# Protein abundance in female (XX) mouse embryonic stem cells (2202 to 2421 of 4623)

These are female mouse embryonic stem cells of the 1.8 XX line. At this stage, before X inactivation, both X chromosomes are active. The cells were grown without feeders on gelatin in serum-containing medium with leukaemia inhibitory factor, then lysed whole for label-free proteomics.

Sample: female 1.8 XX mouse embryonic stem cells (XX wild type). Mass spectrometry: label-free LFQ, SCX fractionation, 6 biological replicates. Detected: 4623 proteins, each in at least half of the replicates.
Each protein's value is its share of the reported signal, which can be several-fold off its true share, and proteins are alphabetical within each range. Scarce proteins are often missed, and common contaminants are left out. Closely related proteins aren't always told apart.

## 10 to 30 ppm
Aaas [P58742]; Aacs [Q9D2R0]; Aarsd1 [Q3THG9]; Abcf3 [Q8K268]; Acsl4 [Q9QUJ7]; Afg3l2 [Q8JZQ2]; Aldh4a1 [Q8CHT0]; Anapc4 [Q91W96]; Ankmy2 [Q3TPE9]; Ap1m1 [P35585].
Apobec2 [Q9WV35]; Arf5 [P84084]; Arfgef2 [A2A5R2]; Arl3 [Q9WUL7]; Arpc1a [Q9R0Q6]; Asah1 [Q9WV54]; Atl2 [Q6PA06]; Atp6v1d [P57746]; Birc5 [O70201]; Blm [O88700].
Bola1 [Q9D8S9]; Ccdc12 [Q8R344]; Ccdc47 [Q9D024]; Cdc27 [A2A6Q5]; Cdc42ep4 [Q9JM96]; Chaf1a [Q9QWF0]; Chmp5 [Q9D7S9]; Cks2 [P56390]; Cox17 [P56394]; Cpsf1 [Q9EPU4].
Crabp1 [P62965]; Crlf3 [Q9Z2L7]; Cryzl1 [Q921W4]; Cwc15 [Q9JHS9]; Dcaf8 [Q8N7N5]; Dcakd [Q8BHC4]; Dclk2 [Q6PGN3]; Dctn4 [Q8CBY8]; Ddx50 [Q99MJ9]; Dhodh [O35435].
Dicer1 [Q8R418]; Dnaaf5 [B9EJR8]; Dppa3 [Q8QZY3]; Echdc2 [Q3TLP5]; Edc3 [Q8K2D3]; Ehmt1 [Q5DW34]; Eny2 [Q9JIX0]; Epcam [Q99JW5]; Epop [Q7TNS8]; Esyt1 [Q3U7R1].
Exosc6 [Q8BTW3]; Fcf1 [Q9CTH6]; Fkbp9 [Q9Z247]; Gemin2 [Q9CQQ4]; Gfer [P56213]; Gid8 [Q9D7M1]; Gins2 [Q9D600]; Git1 [Q68FF6]; Glrx5 [Q80Y14]; Gltp [Q9JL62].
Gm9 [Q3UKW5]; Golga3 [P55937]; Golm1 [Q91XA2]; Gpn1 [Q8VCE2]; Gprasp1 [Q5U4C1]; Gsk3b [Q9WV60]; Gtf2b [P62915]; Gtf2h2 [Q9JIB4]; Haus7 [Q8BKT8]; Hbs1l [Q69ZS7].
Hexim1 [Q8R409]; Hip1 [Q8VD75]; Hmgcl [P38060]; Hsbp1 [Q9CQZ1]; Hypk [Q9CR41]; Imp4 [Q8VHZ7]; Ints3 [Q7TPD0]; Ints4 [Q8CIM8]; Ints6 [Q6PCM2]; Ints9 [Q8K114].
Ipo11 [Q8K2V6]; Iqgap3 [F8VQ29]; Iws1 [Q8C1D8]; Jmjd1c [Q69ZK6]; Kank2 [Q8BX02]; Kdm4c [Q8VCD7]; Kif2a [P28740]; Kti12 [Q9D1R2]; Lama5 [Q61001]; Lamtor1 [Q9CQ22].
Lamtor3 [O88653]; Llgl2 [Q3TJ91]; Lsm14a [Q8K2F8]; Map1lc3b [Q9CQV6]; Map2k2 [Q63932]; Mark2 [Q05512]; Mccc2 [Q3ULD5]; Med1 [Q925J9]; Mfge8 [P21956]; Mgmt [P26187].
Mlf2 [Q99KX1]; Mphosph8 [Q3TYA6]; Mrpl39 [Q9JKF7]; Mrpl46 [Q9EQI8]; Mrps30 [Q9D0G0]; Mtx1 [P47802]; Mvd [Q99JF5]; Myo5a [Q99104]; N4bp2 [F8VQG7]; Nanog [Q80Z64].
Ncoa3 [O09000]; Ndufa13 [Q9ERS2]; Ndufa5 [Q9CPP6]; Ndufaf2 [Q59J78]; Ndufs6 [P52503]; Nedd4l [Q8CFI0]; Nfyc [P70353]; Nid1 [P10493]; Nif3l1 [Q9EQ80]; Nol8 [Q3UHX0].
Nom1 [Q3UFM5]; Npl [Q9DCJ9]; Nras [P08556]; Nup188 [Q6ZQH8]; Nup58 [Q8R332]; Ociad1 [Q9CRD0]; Ogdhl [E9Q7L0]; Orc2 [Q60862]; Orc5 [Q9WUV0]; Pald1 [P70261].
Pals2 [Q9JLB0]; Papolg [Q6PCL9]; Pcid2 [Q8BFV2]; Pcnt [P48725]; Pdcd2 [P46718]; Pdpk1 [Q9Z2A0]; Pdxk [Q8K183]; Pecam1 [Q08481]; Pex19 [Q8VCI5]; Pgm3 [Q9CYR6].
Pias2 [Q8C5D8]; Plekhf1 [Q3TB82]; Pogz [Q8BZH4]; Polr2h [Q923G2]; Polr2j [O08740]; Ppcs [Q8VDG5]; Ppme1 [Q8BVQ5]; Ppp2r5a [Q6PD03]; Ppp4r1 [Q8K2V1]; Prp4k [Q61136].
Prps2 [Q9CS42]; Psmg2 [Q9EST4]; Ptpn1 [P35821]; Ptpn2 [Q06180]; Pus1 [Q9WU56]; Pus10 [Q9D3U0]; Pwp1 [Q99LL5]; Rab3gap2 [Q8BMG7]; Rai14 [Q9EP71]; Rala [P63321].
Rbbp5 [Q8BX09]; Rbm12b1/Rbm12b2 [Q80YR9]; Rbm15 [Q0VBL3]; Rdh11 [Q9QYF1]; Rida [P52760]; Riok1 [Q922Q2]; Rpf1 [Q7TND5]; Rpl29 [P47915]; RtcA [Q9D7H3]; Sall1 [Q9ER74].
Sbf1 [Q6ZPE2]; Sec14l1 [A8Y5H7]; Sec23a [Q01405]; Sec61b [Q9CQS8]; Setd3 [Q91WC0]; Setx [A2AKX3]; Sf3b4 [Q8QZY9]; Skic3 [F8VPK0]; Slc7a3 [P70423]; Smad2 [Q62432].
Snrpg [P62309]; Snx12 [O70493]; Snx27 [Q3UHD6]; Sorl1 [O88307]; Spcs1 [Q9D958]; Sqstm1 [Q64337]; Ssu72 [Q9CY97]; Strn3 [Q9ERG2]; Stt3a [P46978]; Sumf2 [Q8BPG6].
Tbcd [Q8BYA0]; Tbl2 [Q9R099]; Tcea3 [P23881]; Tdp2 [Q9JJX7]; Tfeb [Q9R210]; Thoc6 [Q5U4D9]; Timm8b [P62077]; Tln2 [Q71LX4]; Tm9sf2 [P58021]; Tmem165 [P52875].
Tmem263 [Q9DAM7]; Trip10 [Q8CJ53]; Trmt10c [Q3UFY8]; Tsn [Q62348]; Tsnax [Q9QZE7]; Ttc5 [Q99LG4]; Ubqln4 [Q99NB8]; Ubr2 [Q6WKZ8]; Ubxn4 [Q8VCH8]; Unc119b [Q8C4B4].
Ung [P97931]; Urb2 [E9Q7L1]; Uri1 [Q3TLD5]; Usp47 [Q8BY87]; Utp25 [Q8BTT6]; Vps25 [Q9CQ80]; Washc2 [Q6PGL7]; Wnk1 [P83741]; Ykt6 [Q9CQW1]; Zfp292 [Q9Z2U2].